**Proteins co-purifying with TAP-tagged Dhh1 from Saccharomyces cerevisiae, compared with a total cell extract**

Dhh1 is a DEAD-box RNA helicase that represses translation and promotes mRNA decapping in the cytoplasm. Yeast cells expressing Dhh1 fused to a TAP tag were lysed under RNase-inhibiting conditions, and the tagged protein was captured on IgG-coated magnetic beads. Each protein's level in the purified material is compared with its level in a separately measured total yeast protein extract, so the change reads as enrichment by the purification.

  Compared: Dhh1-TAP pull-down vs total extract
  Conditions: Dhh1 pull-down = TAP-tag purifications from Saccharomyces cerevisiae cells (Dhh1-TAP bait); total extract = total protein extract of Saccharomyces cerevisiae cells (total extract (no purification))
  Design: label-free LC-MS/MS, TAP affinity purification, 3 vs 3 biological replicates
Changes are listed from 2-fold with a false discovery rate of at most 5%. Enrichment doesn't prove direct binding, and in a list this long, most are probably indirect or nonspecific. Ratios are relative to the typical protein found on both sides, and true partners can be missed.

Of 504 proteins compared, 125 were enriched.

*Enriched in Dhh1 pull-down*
  DCP2 (m7GpppN-mRNA hydrolase); 23000×, 3/3 agree
  LSM1 (LSM1-LSM7 complex subunit LSM1); 9700×, 3/3 agree
  PAT1 (Deadenylation-dependent mRNA-decapping factor PAT1); 5700×, 3/3 agree
  LSM2 (LSM complex subunit LSM2); 5100×, 3/3 agree
  LSM6 (LSM complex subunit LSM6); 4700×, 3/3 agree
  DHH1 (ATP-dependent RNA helicase DHH1); 3500×, 3/3 agree
  DCP1 (mRNA-decapping enzyme subunit 1); 3300×, 3/3 agree
  LSM4 (LSM complex subunit LSM4); 2400×, 3/3 agree
  NAM7 (ATP-dependent helicase NAM7); 2300×, 3/3 agree
  SCD6 (Protein SCD6); 1500×, 3/3 agree
  PBY1 (Probable tubulin--tyrosine ligase PBY1); 820×, 3/3 agree
  LSM5 (LSM complex subunit LSM5); 660×, 3/3 agree
  XRN1 (5'-3' exoribonuclease 1); 480×, 3/3 agree
  HRR25 (Casein kinase I homolog HRR25); 430×, 3/3 agree
  RPP1A (Large ribosomal subunit protein P1A); 280×, 2/2 agree
  DED1 (ATP-dependent RNA helicase DED1); 110×, 3/3 agree
  HTB2/HTB1 (Histone H2B.2); 57×, 3/3 agree
  ALD5 (Aldehyde dehydrogenase 5, mitochondrial); 48×, 3/3 agree
  CBF5 (H/ACA ribonucleoprotein complex subunit CBF5); 45×, 3/3 agree
  SUB2 (ATP-dependent RNA helicase SUB2); 40×, 2/2 agree
  PBP1 (PAB1-binding protein 1); 38×, 3/3 agree
  SNU13 (13 kDa ribonucleoprotein-associated protein); 34×, 3/3 agree
  NOP56 (Nucleolar protein 56); 34×, 3/3 agree
  EFR3 (Protein EFR3); 31×, 3/3 agree
  UTP22 (U3 small nucleolar RNA-associated protein 22); 28×, 3/3 agree
  PSP2 (Protein PSP2); 27×, 3/3 agree
  IMD4 (Inosine-5'-monophosphate dehydrogenase 4); 27×, 3/3 agree
  PRP43 (Pre-mRNA-splicing factor ATP-dependent RNA helicase PRP43); 25×, 3/3 agree
  SBP1 (Single-stranded nucleic acid-binding protein); 22×, 3/3 agree
  NOP58 (Nucleolar protein 58); 22×, 3/3 agree
  CDC39 (General negative regulator of transcription subunit 1); 21×, 2/2 agree
  PHO86 (Inorganic phosphate transporter PHO86); 21×, 2/2 agree
  TDH2 (Glyceraldehyde-3-phosphate dehydrogenase 2); 17×, 3/3 agree
  HTA2/HTA1 (Histone H2A.2); 17×, 3/3 agree
  NPL3 (Serine/arginine (SR)-type shuttling mRNA binding protein NPL3); 16×, 3/3 agree
  SRO9 (RNA-binding protein SRO9); 16×, 3/3 agree
  IMD3 (Inosine-5'-monophosphate dehydrogenase 3); 15×, 3/3 agree
  RPC40 (DNA-directed RNA polymerases I and III subunit RPAC1); 15×, 3/3 agree
  SGN1 (RNA-binding protein SGN1); 14×, 2/2 agree
  RRP12 (Ribosomal RNA-processing protein 12); 13×, 2/2 agree
  GAR1 (H/ACA ribonucleoprotein complex subunit GAR1); 13×, 3/3 agree
  DET1 (Broad-range acid phosphatase DET1); 13×, 2/2 agree
  NSR1 (Nuclear localization sequence-binding protein); 13×, 3/3 agree
  MGM101 (Mitochondrial genome maintenance protein MGM101); 12×, 3/3 agree
  GBP2 (Serine/arginine (SR)-type shuttling mRNA binding protein GBP2); 12×, 3/3 agree
  RPA190 (DNA-directed RNA polymerase I subunit RPA190); 11×, 3/3 agree
  UTP8 (U3 small nucleolar RNA-associated protein 8); 11×, 3/3 agree
  MDH3 (Malate dehydrogenase, peroxisomal); 10×, 3/3 agree
  YGR054W (Eukaryotic translation initiation factor 2A); 10×, 3/3 agree
  HEK2 (Heterogeneous nuclear rnp K-like protein 2); 9.6×, 3/3 agree
  RPA34 (DNA-directed RNA polymerase I subunit RPA34); 9.2×, 3/3 agree
  RPA49 (DNA-directed RNA polymerase I subunit RPA49); 8.7×, 3/3 agree
  NOP1 (rRNA 2'-O-methyltransferase fibrillarin); 8.3×, 3/3 agree
  SSD1 (Protein SSD1); 8.3×, 3/3 agree
  PAB1 (Polyadenylate-binding protein, cytoplasmic and nuclear); 8.1×, 3/3 agree
  RPA135 (DNA-directed RNA polymerase I subunit RPA135); 8×, 3/3 agree
  TY1B-ER1/TY1B-PR1 (Transposon Ty1-ER1 Gag-Pol polyprotein); 7.9×, 3/3 agree
  TCB3 (Tricalbin-3); 7.9×, 3/3 agree
  BFR1 (Nuclear segregation protein BFR1); 7.5×, 3/3 agree
  MDN1 (Midasin); 7.4×, 2/2 agree
  ENP2 (Ribosome biogenesis protein ENP2); 6.8×, 3/3 agree
  NOC2 (Nucleolar complex protein 2); 6.5×, 2/2 agree
  POL5 (rDNA transcriptional regulator POL5); 6×, 2/2 agree
  DBP3 (ATP-dependent RNA helicase DBP3); 5.8×, 3/3 agree
  EBP2 (rRNA-processing protein EBP2); 5.5×, 2/2 agree
  PMA1/PMA2 (Plasma membrane ATPase 1); 5.3×, 3/3 agree
  PUF6 (Pumilio homology domain family member 6); 5×, 3/3 agree
  NSG1 (Protein NSG1); 4.9×, 2/2 agree
  KRE33 (RNA cytidine acetyltransferase); 4.9×, 3/3 agree
  BMS1 (Ribosome biogenesis protein BMS1); 4.8×, 2/2 agree
  NAN1 (NET1-associated nuclear protein 1); 4.7×, 2/2 agree
  FPR3 (Peptidyl-prolyl cis-trans isomerase); 4.6×, 3/3 agree
  UBP3 (Ubiquitin carboxyl-terminal hydrolase 3); 4.5×, 3/3 agree
  CCT8 (T-complex protein 1 subunit theta); 4.5×, 3/3 agree
  CHC1 (Clathrin heavy chain); 4.4×, 3/3 agree
  RPS15 (Small ribosomal subunit protein uS19); 4.3×, 3/3 agree
  NET1 (Nucleolar protein NET1); 4×, 3/3 agree
  RBG1 (Ribosome-interacting GTPase 1); 3.9×, 2/2 agree
  NIP1 (Eukaryotic translation initiation factor 3 subunit C); 3.7×, 3/3 agree
  TUF1 (Elongation factor Tu, mitochondrial); 3.6×, 3/3 agree
  TIF4631 (Eukaryotic initiation factor 4F subunit p150); 3.6×, 3/3 agree
  RPA43 (DNA-directed RNA polymerase I subunit RPA43); 3.5×, 3/3 agree
  RPS12 (Small ribosomal subunit protein eS12); 3.5×, 3/3 agree
  HAS1 (ATP-dependent RNA helicase HAS1); 3.4×, 3/3 agree
  MRH1 (Protein MRH1); 3.3×, 3/3 agree
  EMG1 (Ribosomal RNA small subunit methyltransferase NEP1); 3.2×, 2/2 agree
  UTP6 (U3 small nucleolar RNA-associated protein 6); 3.2×, 2/2 agree
  VIP1 (Inositol hexakisphosphate and diphosphoinositol-pentakisphosphate kinase); 3.1×, 3/3 agree
  SUP35 (Eukaryotic peptide chain release factor GTP-binding subunit); 3×, 3/3 agree
  RPG1 (Eukaryotic translation initiation factor 3 subunit A); 2.9×, 3/3 agree
  RPS30B/RPS30A (Small ribosomal subunit protein eS30B); 2.8×, 2/2 agree
  SCP160 (Protein SCP160); 2.7×, 3/3 agree
  RPS14B (Small ribosomal subunit protein uS11B); 2.7×, 3/3 agree
  PRT1 (Eukaryotic translation initiation factor 3 subunit B); 2.3×, 3/3 agree
  TIF4632 (Eukaryotic initiation factor 4F subunit p130); 2.2×, 2/2 agree
  URA7 (CTP synthase 1); 2.2×, 3/3 agree
  NUG1 (Nuclear GTP-binding protein NUG1); 2.1×, 3/3 agree
  FUN12 (Eukaryotic translation initiation factor 5B); 2×, 3/3 agree

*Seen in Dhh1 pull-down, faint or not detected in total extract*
  EDC3 (Enhancer of mRNA-decapping protein 3); 3/3 replicates
  LSM7 (LSM complex subunit LSM7); 3/3 replicates
  EBS1 (Nonsense-mediated mRNA decay factor EBS1); 3/3 replicates
  MCY1 (Putative mitochondrial cysteine synthase); 3/3 replicates
  NHP2 (H/ACA ribonucleoprotein complex subunit NHP2); 3/3 replicates
  HHT1 (Histone H3); 3/3 replicates
  RPM2 (Ribonuclease P protein component, mitochondrial); 3/3 replicates
  LSM12 (Protein LSM12); 3/3 replicates
  ULP2 (Ubiquitin-like-specific protease 2); 3/3 replicates
  RPB5 (DNA-directed RNA polymerases I, II, and III subunit RPABC1); 3/3 replicates
  RPB8 (DNA-directed RNA polymerases I, II, and III subunit RPABC3); 3/3 replicates
  PXA1 (Peroxisomal long-chain fatty acid import protein 2); 3/3 replicates
  NMD4 (Nonsense-mediated decay protein 4); 3/3 replicates
  HSF1 (Heat shock transcription factor); 3/3 replicates
  RRP3 (ATP-dependent rRNA helicase RRP3); 3/3 replicates
  MRPL1 (Large ribosomal subunit protein uL1m); 3/3 replicates
  FPR4 (FK506-binding protein 4); 3/3 replicates
  RPS29B (Small ribosomal subunit protein uS14B); 3/3 replicates
  UTP18 (U3 small nucleolar RNA-associated protein 18); 3/3 replicates
  WHI3 (Protein WHI3); 3/3 replicates
  FUS3 (Mitogen-activated protein kinase FUS3); 3/3 replicates
  DIP2 (U3 small nucleolar RNA-associated protein 12); 3/3 replicates
  VTS1 (RNA-binding protein VTS1); 3/3 replicates
  PDX1 (Pyruvate dehydrogenase complex protein X component, mitochondrial); 3/3 replicates
  SRP14 (Signal recognition particle subunit SRP14); 3/3 replicates
  SYP1 (Suppressor of yeast profilin deletion); 3/3 replicates
  GCD2 (Translation initiation factor eIF2B subunit delta); 3/3 replicates

The most enriched proteins form the 5'-to-3' decay machinery: the decapping enzyme Dcp2 and its activator Dcp1, most subunits of the Lsm1-7 ring, Pat1, Scd6, Pby1 and the exonuclease Xrn1, with Edc3 and Lsm7 seen only in the purification. The NMD helicase Upf1 (NAM7) is also strongly enriched. No nuclease was applied, so partners bridged by RNA are not separated from direct binders, and nucleolar proteins such as Cbf5 and Nop56 may be bead background.